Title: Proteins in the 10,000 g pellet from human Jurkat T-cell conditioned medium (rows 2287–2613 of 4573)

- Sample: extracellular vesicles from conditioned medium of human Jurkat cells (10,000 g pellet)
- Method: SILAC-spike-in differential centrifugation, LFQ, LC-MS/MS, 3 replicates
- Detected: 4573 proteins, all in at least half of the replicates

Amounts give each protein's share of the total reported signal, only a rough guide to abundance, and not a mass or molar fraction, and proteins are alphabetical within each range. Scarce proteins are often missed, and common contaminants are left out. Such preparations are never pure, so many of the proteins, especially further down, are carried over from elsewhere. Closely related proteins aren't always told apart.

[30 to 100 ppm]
- ACADVL (Very long-chain specific acyl-CoA dehydrogenase, mitochondrial)
- ANKS1A (Ankyrin repeat and SAM domain-containing protein 1A)
- ARHGAP11A (Rho GTPase-activating protein 11A)
- ARHGEF18 (Rho guanine nucleotide exchange factor 18)
- ARIH1 (E3 ubiquitin-protein ligase ARIH1)
- ASMTL (Probable bifunctional dTTP/UTP pyrophosphatase/methyltransferase protein)
- BABAM2 (BRISC and BRCA1-A complex member 2)
- BICD2 (Protein bicaudal D homolog 2)
- BIN2 (Bridging integrator 2)
- BLTP2 (Bridge-like lipid transfer protein family member 2)
- BTN2A1 (Butyrophilin subfamily 2 member A1)
- BYSL (Bystin)
- CALCOCO2 (Calcium-binding and coiled-coil domain-containing protein 2)
- CCDC88B (Coiled-coil domain-containing protein 88B)
- CDCA3 (Cell division cycle-associated protein 3)
- CDK11B (Cyclin-dependent kinase 11B)
- CMTM6 (CKLF-like MARVEL transmembrane domain-containing protein 6)
- CNOT10 (CCR4-NOT transcription complex subunit 10)
- CNPY2 (Protein canopy homolog 2)
- COX17 (Cytochrome c oxidase copper chaperone)
- COX7A2 (Cytochrome c oxidase subunit 7A2, mitochondrial)
- CPSF2 (Cleavage and polyadenylation specificity factor subunit 2)
- DCUN1D3 (DCN1-like protein 3)
- DHCR24 (Delta(24)-sterol reductase)
- DLD (Dihydrolipoyl dehydrogenase, mitochondrial)
- DNAJB2 (DnaJ homolog subfamily B member 2)
- DOCK9 (Dedicator of cytokinesis protein 9)
- DOHH (Deoxyhypusine hydroxylase)
- EIF2B2 (Translation initiation factor eIF2B subunit beta)
- ELOA (Elongin-A)
- FAM162A (Protein FAM162A)
- FAM50A (Protein FAM50A)
- FAM91A1 (Protein FAM91A1)
- FANCI (Fanconi anemia group I protein)
- FBL (rRNA 2'-O-methyltransferase fibrillarin)
- GRK3 (G protein-coupled receptor kinase 3)
- GSK3A (Glycogen synthase kinase-3 alpha)
- HAUS4 (HAUS augmin-like complex subunit 4)
- HEATR1 (HEAT repeat-containing protein 1)
- HM13 (Signal peptide peptidase)
- HNRNPUL2 (Heterogeneous nuclear ribonucleoprotein U-like protein 2)
- ITSN2 (Intersectin-2)
- KPNA4 (Importin subunit alpha-3)
- LMO7 (LIM domain only protein 7)
- MAP1S (Microtubule-associated protein 1S)
- MAP2K6 (Dual specificity mitogen-activated protein kinase kinase 6)
- MAP2K7 (Dual specificity mitogen-activated protein kinase kinase 7)
- MPI (Mannose-6-phosphate isomerase)
- MYD88 (Myeloid differentiation primary response protein MyD88)
- NANS (N-acetylneuraminate-9-phosphate synthase)
- NAPRT (Nicotinate phosphoribosyltransferase)
- NDC80 (Kinetochore protein NDC80 homolog)
- NEU3 (Sialidase-3)
- NIT1 (Deaminated glutathione amidase)
- NME7 (Nucleoside diphosphate kinase homolog 7)
- NUDT21 (Cleavage and polyadenylation specificity factor subunit 5)
- NUF2 (Kinetochore protein Nuf2)
- NUP210 (Nuclear pore membrane glycoprotein 210)
- NUP214 (Nuclear pore complex protein Nup214)
- OGFOD1 (Prolyl 3-hydroxylase OGFOD1)
- PCM1 (Pericentriolar material 1 protein)
- PEA15 (Astrocytic phosphoprotein PEA-15)
- PIN4 (Peptidyl-prolyl cis-trans isomerase NIMA-interacting 4)
- PLEKHA5 (Pleckstrin homology domain-containing family A member 5)
- PRPF40A (Pre-mRNA-processing factor 40 homolog A)
- PTRHD1 (Putative peptidyl-tRNA hydrolase PTRHD1)
- RAB22A (Ras-related protein Rab-22A)
- RAB43 (Ras-related protein Rab-43)
- RAP1GAP (Rap1 GTPase-activating protein 1)
- RAVER1 (Ribonucleoprotein PTB-binding 1)
- SCYL2 (SCY1-like protein 2)
- SMYD5 (Protein-lysine N-trimethyltransferase SMYD5)
- SNRPG/SNRPGP15 (Small nuclear ribonucleoprotein G)
- SPNS1 (Protein spinster homolog 1)
- SUCLG1 (Succinate--CoA ligase [ADP/GDP-forming] subunit alpha, mitochondrial)
- TBL3 (Transducin beta-like protein 3)
- TECR (Very-long-chain enoyl-CoA reductase)
- TERF2IP (Telomeric repeat-binding factor 2-interacting protein 1)
- THOC1 (THO complex subunit 1)
- TMED3 (Transmembrane emp24 domain-containing protein 3)
- TOR1AIP1 (Torsin-1A-interacting protein 1)
- TP53BP2 (Apoptosis-stimulating of p53 protein 2)
- TUBGCP3 (Gamma-tubulin complex component 3)
- UHRF1 (E3 ubiquitin-protein ligase UHRF1)
- USP15 (Ubiquitin carboxyl-terminal hydrolase 15)
- USP8 (Ubiquitin carboxyl-terminal hydrolase 8)
- UTP25 (U3 small nucleolar RNA-associated protein 25 homolog)
- VIPAS39 (Spermatogenesis-defective protein 39 homolog)
- WASHC5 (WASH complex subunit 5)
- WDFY1 (WD repeat and FYVE domain-containing protein 1)
- WDR5 (WD repeat-containing protein 5)
- XRCC1 (DNA repair protein XRCC1)
- ZNRF2 (E3 ubiquitin-protein ligase ZNRF2)

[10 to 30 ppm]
- AARSD1 (Alanyl-tRNA editing protein Aarsd1)
- ABL1 (Tyrosine-protein kinase ABL1)
- ABLIM1 (Actin-binding LIM protein 1)
- ABRAXAS2 (BRISC complex subunit Abraxas 2)
- ABTB3 (Ankyrin repeat- and BTB/POZ domain-containing protein 3)
- ACAD9 (Complex I assembly factor ACAD9, mitochondrial)
- ACBD3 (Golgi resident protein GCP60)
- ACSF3 (Malonate--CoA ligase ACSF3, mitochondrial)
- ACTBL2 (Beta-actin-like protein 2)
- ACTR1B (Beta-centractin)
- ADAMTS5 (A disintegrin and metalloproteinase with thrombospondin motifs 5)
- AKAP9 (A-kinase anchor protein 9)
- ALCAM (CD166 antigen)
- ANKRD28 (Serine/threonine-protein phosphatase 6 regulatory ankyrin repeat subunit A)
- ARHGAP35 (Rho GTPase-activating protein 35)
- ARID4B (AT-rich interactive domain-containing protein 4B)
- ARL1 (ADP-ribosylation factor-like protein 1)
- ARVCF (Splicing regulator ARVCF)
- ASF1A (Histone chaperone ASF1A)
- ATG4B (Cysteine protease ATG4B)
- ATP2B3 (Plasma membrane calcium-transporting ATPase 3)
- ATP5PF (ATP synthase peripheral stalk subunit F6, mitochondrial)
- ATP6V0A1 (V-type proton ATPase 116 kDa subunit a 1)
- ATP6V0D1 (V-type proton ATPase subunit d 1)
- ATP6V1F (V-type proton ATPase subunit F)
- BCAS2 (Pre-mRNA-splicing factor SPF27)
- BRCC3 (Lys-63-specific deubiquitinase BRCC36)
- C1orf198 (Uncharacterized protein C1orf198)
- CAPN7 (Calpain-7)
- CASP2 (Caspase-2)
- CAST (Calpastatin)
- CBLB (E3 ubiquitin-protein ligase CBL-B)
- CCNB1 (G2/mitotic-specific cyclin-B1)
- CCS (Copper chaperone for superoxide dismutase)
- CD226 (CD226 antigen)
- CD55 (Complement decay-accelerating factor)
- CDC23 (Cell division cycle protein 23 homolog)
- CHAF1B (Chromatin assembly factor 1 subunit B)
- CHERP (Calcium homeostasis endoplasmic reticulum protein)
- CHP1 (Calcineurin B homologous protein 1)
- CLPP (ATP-dependent Clp protease proteolytic subunit, mitochondrial)
- CMAS (N-acylneuraminate cytidylyltransferase)
- CNOT3 (CCR4-NOT transcription complex subunit 3)
- COG5 (Conserved oligomeric Golgi complex subunit 5)
- COMMD9 (COMM domain-containing protein 9)
- COMT (Catechol O-methyltransferase)
- COPS8 (COP9 signalosome complex subunit 8)
- CPT1A (Carnitine O-palmitoyltransferase 1, liver isoform)
- CSTF1 (Cleavage stimulation factor subunit 1)
- CTR9 (RNA polymerase-associated protein CTR9 homolog)
- CUEDC2 (CUE domain-containing protein 2)
- DDX41 (Probable ATP-dependent RNA helicase DDX41)
- DEK (Protein DEK)
- DIABLO (Diablo IAP-binding mitochondrial protein)
- DIAPH3 (Protein diaphanous homolog 3)
- DLAT (Dihydrolipoyllysine-residue acetyltransferase component of pyruvate dehydrogenase complex, mitochondrial)
- DNAJB11 (DnaJ homolog subfamily B member 11)
- ECI2 (Enoyl-CoA delta isomerase 2)
- EMSY (BRCA2-interacting transcriptional repressor EMSY)
- EPDR1 (Mammalian ependymin-related protein 1)
- EXOSC7 (Exosome complex component RRP42)
- FAM171A2 (Protein FAM171A2)
- FAM3C (Protein FAM3C)
- FBXL20 (F-box/LRR-repeat protein 20)
- FHL1 (Four and a half LIM domains protein 1)
- FMR1 (Fragile X messenger ribonucleoprotein 1)
- FOCAD (Focadhesin)
- FTO (Alpha-ketoglutarate-dependent dioxygenase FTO)
- GALE (UDP-glucose 4-epimerase)
- GAN (Gigaxonin)
- GBP1 (Guanylate-binding protein 1)
- GGA3 (ADP-ribosylation factor-binding protein GGA3)
- GID8 (Glucose-induced degradation protein 8 homolog)
- GIGYF2 (GRB10-interacting GYF protein 2)
- GIMAP5 (GTPase IMAP family member 5)
- GLRX5 (Glutaredoxin-related protein 5, mitochondrial)
- GLS (Glutaminase kidney isoform, mitochondrial)
- GLUL (Glutamine synthetase)
- GPN1 (GPN-loop GTPase 1)
- GRAP/GRAPL (GRB2-related adapter protein)
- GRPEL1 (GrpE protein homolog 1, mitochondrial)
- GRWD1 (Glutamate-rich WD repeat-containing protein 1)
- GTF2I (General transcription factor II-I)
- GTPBP1 (GTP-binding protein 1)
- H2AC20/H2AC18 (Histone H2A type 2-C)
- HAUS1 (HAUS augmin-like complex subunit 1)
- HDAC6 (Protein deacetylase HDAC6)
- HIBCH (3-hydroxyisobutyryl-CoA hydrolase, mitochondrial)
- HIKESHI (Protein Hikeshi)
- HK1 (Hexokinase-1)
- HPF1 (Histone PARylation factor 1)
- HTT (Huntingtin)
- IMPA2 (Inositol monophosphatase 2)
- INF2 (Inverted formin-2)
- INPP4A (Inositol polyphosphate-4-phosphatase type I A)
- IQGAP3 (Ras GTPase-activating-like protein IQGAP3)
- ISOC1 (Isochorismatase domain-containing protein 1)
- JUP (Junction plakoglobin)
- KDM2B (Lysine-specific demethylase 2B)
- KLC4 (Kinesin light chain 4)
- LAMTOR4 (Ragulator complex protein LAMTOR4)
- LARP4B (La-related protein 4B)
- LBR (Delta(14)-sterol reductase LBR)
- LEO1 (RNA polymerase-associated protein LEO1)
- LIMD1 (LIM domain-containing protein 1)
- LRRC57 (Leucine-rich repeat-containing protein 57)
- LRRC8C (Volume-regulated anion channel subunit LRRC8C)
- LSM3 (U6 snRNA-associated Sm-like protein LSm3)
- MAPKAP1 (Target of rapamycin complex 2 subunit MAPKAP1)
- MCMBP (Mini-chromosome maintenance complex-binding protein)
- MOGS (Mannosyl-oligosaccharide glucosidase)
- MPRIP (Myosin phosphatase Rho-interacting protein)
- MPST (3-mercaptopyruvate sulfurtransferase)
- MRPL46 (Large ribosomal subunit protein mL46)
- MVB12A (Multivesicular body subunit 12A)
- MVK (Mevalonate kinase)
- NAA25 (N-alpha-acetyltransferase 25, NatB auxiliary subunit)
- NAXE (NAD(P)H-hydrate epimerase)
- NBAS (NBAS subunit of NRZ tethering complex)
- NCOR2 (Nuclear receptor corepressor 2)
- NCS1 (Neuronal calcium sensor 1)
- NDRG2 (Protein NDRG2)
- NOB1 (RNA-binding protein NOB1)
- NOC2L (Nucleolar complex protein 2 homolog)
- NQO2 (Ribosyldihydronicotinamide dehydrogenase [quinone])
- NRBP1 (Nuclear receptor-binding protein)
- NUDT4/NUDT4B (Diphosphoinositol polyphosphate phosphohydrolase 2)
- NUP188 (Nucleoporin NUP188)
- NUP37 (Nucleoporin Nup37)
- NUP85 (Nuclear pore complex protein Nup85)
- NUSAP1 (Nucleolar and spindle-associated protein 1)
- PACC1 (Proton-activated chloride channel)
- PATL1 (Protein PAT1 homolog 1)
- PDXP (Chronophin)
- PFDN4 (Prefoldin subunit 4)
- PGRMC1 (Membrane-associated progesterone receptor component 1)
- PHKB (Phosphorylase b kinase regulatory subunit beta)
- PICALM (Phosphatidylinositol-binding clathrin assembly protein)
- PIK3C3 (Phosphatidylinositol 3-kinase catalytic subunit type 3)
- PIKFYVE (1-phosphatidylinositol 3-phosphate 5-kinase)
- PIP5K1C (Phosphatidylinositol 4-phosphate 5-kinase type-1 gamma)
- PLCL2 (Inactive phospholipase C-like protein 2)
- PML (Protein PML)
- PNPO (Pyridoxine-5'-phosphate oxidase)
- POLD2 (DNA polymerase delta subunit 2)
- POLD3 (DNA polymerase delta subunit 3)
- POLDIP3 (Polymerase delta-interacting protein 3)
- PPFIA3 (Liprin-alpha-3)
- PPIL4 (Peptidyl-prolyl cis-trans isomerase-like 4)
- PPP4C (Serine/threonine-protein phosphatase 4 catalytic subunit)
- PRKCH (Protein kinase C eta type)
- PRMT3 (Protein arginine N-methyltransferase 3)
- PTBP3 (Polypyrimidine tract-binding protein 3)
- PTPN2 (Tyrosine-protein phosphatase non-receptor type 2)
- PUM1 (Pumilio homolog 1)
- PUM3 (Pumilio homolog 3)
- PURA (Transcriptional activator protein Pur-alpha)
- QPRT (Nicotinate-nucleotide pyrophosphorylase [carboxylating])
- RAB27A (Ras-related protein Rab-27A)
- RAB3GAP1 (Rab3 GTPase-activating protein catalytic subunit)
- RABEP2 (Rab GTPase-binding effector protein 2)
- RAC3 (Ras-related C3 botulinum toxin substrate 3)
- RANGRF (Ran guanine nucleotide release factor)
- RASSF2 (Ras association domain-containing protein 2)
- RBM17 (Splicing factor 45)
- RBM26 (RNA-binding protein 26)
- RBM28 (RNA-binding protein 28)
- RFC1 (Replication factor C subunit 1)
- RIOK1 (Serine/threonine-protein kinase RIO1)
- RLIG1 (RNA ligase 1)
- RPGR (X-linked retinitis pigmentosa GTPase regulator)
- SAAL1 (Protein SAAL1)
- SBDS (Ribosome maturation protein SBDS)
- SCD (Stearoyl-CoA desaturase)
- SEC16A (Protein transport protein Sec16A)
- SEC23IP (SEC23-interacting protein)
- SEC24B (Protein transport protein Sec24B)
- SEC24C (Protein transport protein Sec24C)
- SGTB (Small glutamine-rich tetratricopeptide repeat-containing protein beta)
- SHOC2 (Leucine-rich repeat protein SHOC-2)
- SLC20A1 (Sodium-dependent phosphate transporter 1)
- SLC26A2 (Sulfate transporter)
- SNRPC (U1 small nuclear ribonucleoprotein C)
- SON (Protein SON)
- SORT1 (Sortilin)
- SRPK2 (SRSF protein kinase 2)
- STAU2 (Double-stranded RNA-binding protein Staufen homolog 2)
- SUCLA2 (Succinate--CoA ligase [ADP-forming] subunit beta, mitochondrial)
- SUCLG2 (Succinate--CoA ligase [GDP-forming] subunit beta, mitochondrial)
- TBC1D24 (TBC1 domain family member 24)
- TBK1 (Serine/threonine-protein kinase TBK1)
- TIMM44 (Mitochondrial import inner membrane translocase subunit TIM44)
- TMED10 (Transmembrane emp24 domain-containing protein 10)
- TMEM237 (Transmembrane protein 237)
- TMEM30A (Cell cycle control protein 50A)
- TMF1 (TATA element modulatory factor)
- TMX1 (Thioredoxin-related transmembrane protein 1)
- TOM1 (Target of Myb1 membrane trafficking protein)
- TOMM40 (Mitochondrial import receptor subunit TOM40 homolog)
- TRAF3IP3 (TRAF3-interacting JNK-activating modulator)
- TRAT1 (T-cell receptor-associated transmembrane adapter 1)
- TRIM21 (E3 ubiquitin-protein ligase TRIM21)
- TRMT10C (tRNA methyltransferase 10 homolog C)
- TSC2 (Tuberin)
- TSR1 (Pre-rRNA-processing protein TSR1 homolog)
- TTC5 (Tetratricopeptide repeat protein 5)
- TTF2 (Transcription termination factor 2)
- TUBA4A (Tubulin alpha-4A chain)
- TXNDC12 (Thioredoxin domain-containing protein 12)
- U2SURP (U2 snRNP-associated SURP motif-containing protein)
- UBE2C (Ubiquitin-conjugating enzyme E2 C)
- UBE2F (NEDD8-conjugating enzyme UBE2F)
- UBE2L6 (Ubiquitin/ISG15-conjugating enzyme E2 L6)
- UBE2R2 (Ubiquitin-conjugating enzyme E2 R2)
- UBQLN1 (Ubiquilin-1)
- UROD (Uroporphyrinogen decarboxylase)
- USP13 (Ubiquitin carboxyl-terminal hydrolase 13)
- USP32 (Ubiquitin carboxyl-terminal hydrolase 32)
- VCPIP1 (Deubiquitinating protein VCPIP1)
- VIRMA (Protein virilizer homolog)
- VMA22 (Vacuolar ATPase assembly protein VMA22)
- VPS11 (Vacuolar protein sorting-associated protein 11 homolog)
- VPS13A (Intermembrane lipid transfer protein VPS13A)
- VPS51 (Vacuolar protein sorting-associated protein 51 homolog)
- VPS8 (Vacuolar protein sorting-associated protein 8 homolog)
- WDR18 (WD repeat-containing protein 18)
- WDR20 (WD repeat-containing protein 20)
- WIPI2 (WD repeat domain phosphoinositide-interacting protein 2)
- XPR1 (Solute carrier family 53 member 1)
- YRDC (Threonylcarbamoyl-AMP synthase)
- YTHDC2 (3'-5' RNA helicase YTHDC2)
- ZFP36L2 (mRNA decay activator protein ZFP36L2)
- ZNF598 (E3 ubiquitin-protein ligase ZNF598)
- ZNRD2 (Protein ZNRD2)